Title: adipogenesis regulatory factor (NP_001230432.1) in Sus scrofa

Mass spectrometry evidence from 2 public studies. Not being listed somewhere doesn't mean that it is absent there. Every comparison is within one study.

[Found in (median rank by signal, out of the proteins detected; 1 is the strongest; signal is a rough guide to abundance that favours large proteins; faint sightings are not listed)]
muscle satellite cells: #790 of 2700 (1 study)
skeletal muscle: #1200 of 2100 (1 study)

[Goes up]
differentiated vs proliferating, DMD, in satellite cells isolated from skeletal muscle of 3-day-old pigs and expanded in culture: 2.4-fold (n=4)